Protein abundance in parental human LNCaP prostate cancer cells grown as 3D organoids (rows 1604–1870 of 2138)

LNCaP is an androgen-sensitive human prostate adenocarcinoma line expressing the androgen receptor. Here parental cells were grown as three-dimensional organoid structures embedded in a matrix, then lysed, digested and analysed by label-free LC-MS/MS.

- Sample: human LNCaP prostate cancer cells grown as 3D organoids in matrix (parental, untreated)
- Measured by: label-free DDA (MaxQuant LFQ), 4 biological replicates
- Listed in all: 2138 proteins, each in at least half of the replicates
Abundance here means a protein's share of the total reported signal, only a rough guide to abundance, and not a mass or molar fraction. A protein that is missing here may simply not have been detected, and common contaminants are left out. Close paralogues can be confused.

Isocitrate dehydrogenase [NAD] subunit gamma, mitochondrial (IDH3G): 55 ppm; Nuclear pore complex protein Nup160 (NUP160): 55 ppm; NADH dehydrogenase [ubiquinone] 1 alpha subcomplex assembly factor 2 (NDUFAF2): 55 ppm; Coatomer subunit gamma-2 (COPG2): 55 ppm; Plexin-B2 (PLXNB2): 54 ppm; Endophilin-A2 (SH3GL1): 54 ppm; Syntaxin-12 (STX12): 54 ppm; Na(+)/H(+) exchange regulatory cofactor NHE-RF2 (NHERF2): 54 ppm; Small COPII coat GTPase SAR1A (SAR1A): 54 ppm; Enoyl-CoA hydratase domain-containing protein 3, mitochondrial (ECHDC3): 54 ppm; 3-oxoacyl-[acyl-carrier-protein] synthase, mitochondrial (OXSM): 54 ppm; m-AAA protease-interacting protein 1, mitochondrial (MAIP1): 53 ppm; Zinc phosphodiesterase ELAC protein 2 (ELAC2): 53 ppm; ATP-dependent RNA helicase DDX54 (DDX54): 53 ppm.
Cleavage stimulation factor subunit 3 (CSTF3): 53 ppm; Zinc finger protein 292 (ZNF292): 53 ppm; V-type proton ATPase subunit G 1 (ATP6V1G1): 53 ppm; UBX domain-containing protein 7 (UBXN7): 53 ppm; Di-N-acetylchitobiase (CTBS): 53 ppm; mRNA turnover protein 4 homolog (MRTO4): 53 ppm; Serine/threonine-protein kinase PAK 4 (PAK4): 52 ppm; Sorting nexin-5 (SNX5): 52 ppm; Protein transport protein Sec24D (SEC24D): 52 ppm; Mannose-1-phosphate guanylyltransferase regulatory subunit alpha (GMPPA): 52 ppm; Phosphopantothenate--cysteine ligase (PPCS): 52 ppm; WD repeat-containing protein 43 (WDR43): 52 ppm; Sorting nexin-12 (SNX12): 52 ppm; AP-1 complex subunit mu-2 (AP1M2): 52 ppm.
BAG family molecular chaperone regulator 3 (BAG3): 52 ppm; Condensin complex subunit 3 (NCAPG): 52 ppm; Protein Hook homolog 1 (HOOK1): 51 ppm; Mitochondrial Rho GTPase 2 (RHOT2): 51 ppm; Mitochondrial import receptor subunit TOM40 homolog (TOMM40): 51 ppm; SNW domain-containing protein 1 (SNW1): 51 ppm; Regulation of nuclear pre-mRNA domain-containing protein 1A (RPRD1A): 51 ppm; Sequestosome-1 (SQSTM1): 51 ppm; FAST kinase domain-containing protein 4 (TBRG4): 51 ppm; Tyrosine-protein kinase BAZ1B (BAZ1B): 51 ppm; Hydroxymethylglutaryl-CoA synthase, cytoplasmic (HMGCS1): 51 ppm; Large ribosomal subunit protein bL20m (MRPL20): 51 ppm; Phosphomannomutase 2 (PMM2): 51 ppm; N-terminal Xaa-Pro-Lys N-methyltransferase 1 (NTMT1): 51 ppm.
Histidine--tRNA ligase, mitochondrial (HARS2): 51 ppm; Secretory carrier-associated membrane protein 2 (SCAMP2): 51 ppm; Deoxynucleoside triphosphate triphosphohydrolase SAMHD1 (SAMHD1): 51 ppm; Helicase MOV-10 (MOV10): 50 ppm; Protein polybromo-1 (PBRM1): 50 ppm; ER membrane protein complex subunit 1 (EMC1): 50 ppm; Translin-associated protein X (TSNAX): 50 ppm; 5'-deoxynucleotidase HDDC2 (HDDC2): 50 ppm; MKI67 FHA domain-interacting nucleolar phosphoprotein (NIFK): 50 ppm; Lysosome-associated membrane glycoprotein 1 (LAMP1): 50 ppm; Acireductone dioxygenase (ADI1): 50 ppm; Mitochondrial import inner membrane translocase subunit TIM14 (DNAJC19): 50 ppm; Proteasomal ubiquitin receptor ADRM1 (ADRM1): 50 ppm; CD59 glycoprotein (CD59): 50 ppm.
Cullin-4B (CUL4B): 50 ppm; DnaJ homolog subfamily C member 2 (DNAJC2): 49 ppm; Developmentally-regulated GTP-binding protein 1 (DRG1): 49 ppm; Ethanolamine-phosphate cytidylyltransferase (PCYT2): 49 ppm; GTP-binding protein 10 (GTPBP10): 49 ppm; Probable E3 ubiquitin-protein ligase IRF2BPL (IRF2BPL): 49 ppm; RNA polymerase-associated protein LEO1 (LEO1): 49 ppm; Target of Myb1 membrane trafficking protein (TOM1): 49 ppm; Branched-chain alpha-ketoacid dehydrogenase kinase (BCKDK): 49 ppm; Transcriptional regulator protein Pur-beta (PURB): 48 ppm; Lysosomal acid glucosylceramidase (GBA1): 48 ppm; PC4 and SFRS1-interacting protein (PSIP1): 48 ppm; Delta-1-pyrroline-5-carboxylate dehydrogenase, mitochondrial (ALDH4A1): 48 ppm; Small ribosomal subunit protein uS5m (MRPS5): 48 ppm.
Lariat debranching enzyme (DBR1): 48 ppm; Heme oxygenase 2 (HMOX2): 48 ppm; Golgi apparatus protein 1 (GLG1): 48 ppm; Large ribosomal subunit protein bL17m (MRPL17): 48 ppm; Transmembrane 9 superfamily member 2 (TM9SF2): 48 ppm; Ubiquitin carboxyl-terminal hydrolase 39 (USP39): 48 ppm; Nucleolysin TIAR (TIAL1): 48 ppm; Ribosomal protein uL24-like (RPL26L1): 48 ppm; Deoxycytidine kinase (DCK): 47 ppm; Sterol-4-alpha-carboxylate 3-dehydrogenase, decarboxylating (NSDHL): 47 ppm; Zinc finger protein 787 (ZNF787): 47 ppm; Phosphatidylinositol 5-phosphate 4-kinase type-2 gamma (PIP4K2C): 47 ppm; Epsin-1 (EPN1): 47 ppm; Sister chromatid cohesion protein PDS5 homolog A (PDS5A): 47 ppm.
Cytochrome c oxidase subunit 7A2-like, mitochondrial (COX7A2L): 47 ppm; Interferon-induced, double-stranded RNA-activated protein kinase (EIF2AK2): 47 ppm; Dihydroorotate dehydrogenase (quinone), mitochondrial (DHODH): 47 ppm; Protein SON (SON): 47 ppm; Importin subunit alpha-5 (KPNA1): 47 ppm; Zinc finger protein ZPR1 (ZPR1): 47 ppm; Acetoacetyl-CoA synthetase (AACS): 47 ppm; Ubiquitin-protein ligase E3A (UBE3A): 47 ppm; Guanine nucleotide-binding protein G(s) subunit alpha isoforms short (GNAS): 47 ppm; UDP-glucuronosyltransferase 2B17 (UGT2B17): 46 ppm; Ubiquitin-ribosomal protein eL40 fusion protein (UBA52): 46 ppm; BAR/IMD domain-containing adapter protein 2 (BAIAP2): 46 ppm; PTB domain-containing engulfment adapter protein 1 (GULP1): 46 ppm; Nuclear cap-binding protein subunit 1 (NCBP1): 46 ppm.
CDGSH iron-sulfur domain-containing protein 2 (CISD2): 46 ppm; Large ribosomal subunit protein mL48 (MRPL48): 46 ppm; Methylmalonyl-CoA mutase, mitochondrial (MMUT): 45 ppm; Fibronectin (FN1): 45 ppm; Alpha-galactosidase A (GLA): 45 ppm; Splicing factor 3A subunit 2 (SF3A2): 45 ppm; 3-hydroxyisobutyryl-CoA hydrolase, mitochondrial (HIBCH): 45 ppm; NPC intracellular cholesterol transporter 2 (NPC2): 45 ppm; Ribonucleases P/MRP protein subunit POP1 (POP1): 45 ppm; Tubulin-specific chaperone D (TBCD): 45 ppm; Tropomyosin alpha-1 chain (TPM1): 45 ppm; F-box-like/WD repeat-containing protein TBL1XR1 (TBL1XR1/TBL1Y/TBL1X): 44 ppm; Transcription elongation factor SPT5 (SUPT5H): 44 ppm; Mitochondrial import receptor subunit TOM34 (TOMM34): 44 ppm.
Zinc finger CCCH domain-containing protein 14 (ZC3H14): 44 ppm; Cyclin-dependent kinase 4 (CDK4): 44 ppm; Tetratricopeptide repeat protein 1 (TTC1): 44 ppm; CMP-N-acetylneuraminate-beta-galactosamide-alpha-2,3-sialyltransferase 1 (ST3GAL1): 44 ppm; Serum paraoxonase/arylesterase 2 (PON2): 44 ppm; Intraflagellar transport protein 27 homolog (IFT27): 44 ppm; Golgi SNAP receptor complex member 1 (GOSR1): 44 ppm; Interferon-inducible double-stranded RNA-dependent protein kinase activator A (PRKRA): 44 ppm; Replication factor C subunit 3 (RFC3): 43 ppm; Mini-chromosome maintenance complex-binding protein (MCMBP): 43 ppm; Serpin B5 (SERPINB5): 43 ppm; Pre-mRNA-processing factor 40 homolog A (PRPF40A): 43 ppm; Asparaginyl-tRNA synthetase (NARS2): 43 ppm; Small acidic protein (SMAP): 43 ppm.
tRNA (guanine(37)-N(1))-methyltransferase (TRMT5): 43 ppm; Mitogen-activated protein kinase 3 (MAPK3): 43 ppm; Charged multivesicular body protein 2a (CHMP2A): 43 ppm; Beta-arrestin-1 (ARRB1): 43 ppm; ADP-ribosylation factor 6 (ARF6): 42 ppm; Nucleotide exchange factor SIL1 (SIL1): 42 ppm; Lysine-rich nucleolar protein 1 (KNOP1): 42 ppm; Nucleolar protein 6 (NOL6): 42 ppm; Protein Dr1 (DR1): 42 ppm; Serine/arginine repetitive matrix protein 1 (SRRM1): 42 ppm; Exosome complex component RRP40 (EXOSC3): 42 ppm; Large ribosomal subunit protein uL16m (MRPL16): 42 ppm; Serine--tRNA ligase, mitochondrial (SARS2): 42 ppm; Regulator of microtubule dynamics protein 3 (RMDN3): 42 ppm.
Glycogenin-1 (GYG1): 42 ppm; EPM2A-interacting protein 1 (EPM2AIP1): 41 ppm; Prostaglandin reductase 1 (PTGR1): 41 ppm; DNA-directed RNA polymerases I, II, and III subunit RPABC1 (POLR2E): 41 ppm; Survival of motor neuron-related-splicing factor 30 (SMNDC1): 41 ppm; cAMP-dependent protein kinase catalytic subunit beta (PRKACB): 41 ppm; Maleylacetoacetate isomerase (GSTZ1): 41 ppm; Proline-rich AKT1 substrate 1 (AKT1S1): 41 ppm; Peroxisomal 2,4-dienoyl-CoA reductase [(3E)-enoyl-CoA-producing] (DECR2): 41 ppm; Alpha-methylacyl-CoA racemase (AMACR): 41 ppm; Glycogen [starch] synthase, muscle (GYS1): 41 ppm; Histone H1.4 (H1-4/H1-3): 41 ppm; Selenide, water dikinase 1 (SEPHS1): 41 ppm; ATP-dependent RNA helicase SUPV3L1, mitochondrial (SUPV3L1): 41 ppm.
Large subunit GTPase 1 homolog (LSG1): 41 ppm; Prostaglandin reductase 2 (PTGR2): 40 ppm; DDRGK domain-containing protein 1 (DDRGK1): 40 ppm; Nucleolar GTP-binding protein 2 (GNL2): 40 ppm; WD repeat-containing protein 74 (WDR74): 40 ppm; Lysine-specific histone demethylase 1A (KDM1A): 40 ppm; Epidermal growth factor receptor kinase substrate 8-like protein 2 (EPS8L2): 40 ppm; MICOS complex subunit MIC25 (CHCHD6): 40 ppm; NADH dehydrogenase [ubiquinone] 1 beta subcomplex subunit 5, mitochondrial (NDUFB5): 40 ppm; Calpain small subunit 1 (CAPNS1): 40 ppm; NAD kinase 2, mitochondrial (NADK2): 40 ppm; Large ribosomal subunit protein mL66 (MRPS18A): 40 ppm; Large ribosomal subunit protein mL43 (MRPL43): 40 ppm; D-beta-hydroxybutyrate dehydrogenase, mitochondrial (BDH1): 39 ppm.
Replication factor C subunit 1 (RFC1): 39 ppm; Probable bifunctional dTTP/UTP pyrophosphatase/methyltransferase protein (ASMTL): 39 ppm; Mitochondrial genome maintenance exonuclease 1 (MGME1): 39 ppm; Lanosterol synthase (LSS): 39 ppm; Zyxin (ZYX): 39 ppm; RRP15-like protein (RRP15): 39 ppm; Rabankyrin-5 (ANKFY1): 39 ppm; Large ribosomal subunit protein eL37 (RPL37): 39 ppm; Translation initiation factor eIF2B subunit gamma (EIF2B3): 39 ppm; Serine/threonine-protein phosphatase 5 (PPP5C): 38 ppm; FAD synthase (FLAD1): 38 ppm; Alpha-endosulfine (ENSA): 38 ppm; Vesicle-associated membrane protein 8 (VAMP8): 38 ppm; Neutral amino acid transporter B(0) (SLC1A5): 38 ppm.
ADP-ribosylation factor GTPase-activating protein 1 (ARFGAP1): 38 ppm; Leucine-rich repeat flightless-interacting protein 1 (LRRFIP1): 38 ppm; Aspartyl aminopeptidase (DNPEP): 38 ppm; La-related protein 7 (LARP7): 38 ppm; Protein SCO2 homolog, mitochondrial (SCO2): 38 ppm; Splicing factor 3B subunit 6 (SF3B6): 38 ppm; Calpastatin (CAST): 38 ppm; V-type proton ATPase subunit H (ATP6V1H): 38 ppm; 7SK snRNA methylphosphate capping enzyme (MEPCE): 38 ppm; Periodic tryptophan protein 2 homolog (PWP2): 38 ppm; Thymidine kinase, cytosolic (TK1): 37 ppm; Nucleolar protein 16 (NOP16): 37 ppm; Atypical kinase COQ8A, mitochondrial (COQ8A): 37 ppm; DCC-interacting protein 13-alpha (APPL1): 37 ppm.
Cytoplasmic FMR1-interacting protein 1 (CYFIP1/CYFIP2): 37 ppm; Vacuolar protein sorting-associated protein 26B (VPS26B): 37 ppm; Transcriptional repressor protein YY1 (YY1/YY2): 36 ppm; THO complex subunit 2 (THOC2): 36 ppm; Lymphokine-activated killer T-cell-originated protein kinase (PBK): 36 ppm; DNA topoisomerase 2-beta (TOP2B): 36 ppm; RNA 3'-terminal phosphate cyclase (RTCA): 36 ppm; High mobility group protein HMG-I/HMG-Y (HMGA1): 36 ppm; Heat shock 70 kDa protein 14 (HSPA14): 36 ppm; DnaJ homolog subfamily C member 9 (DNAJC9): 36 ppm; Twinfilin-2 (TWF2): 36 ppm; Nuclear factor 1 C-type (NFIC): 36 ppm; ATP synthase mitochondrial F1 complex assembly factor 2 (ATPAF2): 35 ppm; Choline dehydrogenase, mitochondrial (CHDH): 35 ppm.
Prenylcysteine oxidase 1-like (PCYOX1L): 35 ppm; Serine dehydratase-like (SDSL): 35 ppm; V-type proton ATPase subunit F (ATP6V1F): 35 ppm; NADH dehydrogenase [ubiquinone] 1 beta subcomplex subunit 8, mitochondrial (NDUFB8): 35 ppm; Mitochondrial import inner membrane translocase subunit Tim10 (TIMM10): 35 ppm; Nondiscriminating glutamyl-tRNA synthetase EARS2, mitochondrial (EARS2): 35 ppm; Phospholipid hydroperoxide glutathione peroxidase GPX4 (GPX4): 34 ppm; Disintegrin and metalloproteinase domain-containing protein 10 (ADAM10): 34 ppm; DDB1- and CUL4-associated factor 7 (DCAF7): 34 ppm; FAD-dependent oxidoreductase domain-containing protein 1 (FOXRED1): 34 ppm; Glutamate--cysteine ligase regulatory subunit (GCLM): 34 ppm; Inositol-tetrakisphosphate 1-kinase (ITPK1): 34 ppm; U3 small nucleolar RNA-associated protein 18 homolog (UTP18): 34 ppm; Protein NDRG2 (NDRG2): 34 ppm.
Exosome complex component 10 (EXOSC10): 34 ppm; Receptor expression-enhancing protein 6 (REEP6): 34 ppm; Transportin-2 (TNPO2): 33 ppm; Mitotic spindle assembly checkpoint protein MAD2A (MAD2L1): 33 ppm; Death-inducer obliterator 1 (DIDO1): 33 ppm; Splicing factor 3B subunit 4 (SF3B4): 33 ppm; 2-oxoisovalerate dehydrogenase subunit alpha, mitochondrial (BCKDHA): 33 ppm; Laminin subunit beta-2 (LAMB2): 33 ppm; PDZ domain-containing protein GIPC1 (GIPC1): 33 ppm; RNA-binding protein 34 (RBM34): 33 ppm; DNA repair protein RAD50 (RAD50): 33 ppm; Cystathionine gamma-lyase (CTH): 33 ppm; Translation initiation factor eIF2B subunit alpha (EIF2B1): 33 ppm; Probable ATP-dependent RNA helicase DDX27 (DDX27): 33 ppm.
Cyclin-dependent kinase 5 (CDK5): 32 ppm; Coiled-coil domain-containing protein 124 (CCDC124): 32 ppm; Cyclin-T1 (CCNT1): 32 ppm; Xaa-Pro dipeptidase (PEPD): 32 ppm; 1-phosphatidylinositol 4,5-bisphosphate phosphodiesterase beta-4 (PLCB4): 32 ppm; Peptidyl-prolyl cis-trans isomerase-like 4 (PPIL4): 32 ppm; Poly(A) RNA polymerase, mitochondrial (MTPAP): 32 ppm; Deoxyhypusine synthase (DHPS): 32 ppm; Splicing regulatory glutamine/lysine-rich protein 1 (SREK1): 32 ppm; Lysophosphatidylcholine acyltransferase 1 (LPCAT1): 32 ppm; Protein DDI1 homolog 2 (DDI2): 32 ppm; Splicing factor 45 (RBM17): 32 ppm; Small ribosomal subunit protein mS31 (MRPS31): 32 ppm; Disks large homolog 1 (DLG1): 32 ppm.
Probable ATP-dependent RNA helicase DDX20 (DDX20): 32 ppm; 17S U2 SnRNP complex component HTATSF1 (HTATSF1): 31 ppm; Ensconsin (MAP7): 31 ppm; Alpha-ketoglutarate-dependent dioxygenase FTO (FTO): 31 ppm; WD repeat-containing protein 55 (WDR55): 31 ppm; TLE family member 5 (TLE5): 31 ppm; E3 ubiquitin-protein ligase RBX1 (RBX1): 31 ppm; CD276 antigen (CD276): 31 ppm; Ras GTPase-activating-like protein IQGAP2 (IQGAP2): 31 ppm; Homeobox protein Hox-B13 (HOXB13): 31 ppm; TBC1 domain family member 5 (TBC1D5): 31 ppm; ADP-ribosylation factor-like protein 2 (ARL2): 31 ppm; Glutathione S-transferase kappa 1 (GSTK1): 31 ppm; ATP-binding cassette sub-family D member 3 (ABCD3): 31 ppm.
Glutamine--tRNA ligase (QARS1): 31 ppm.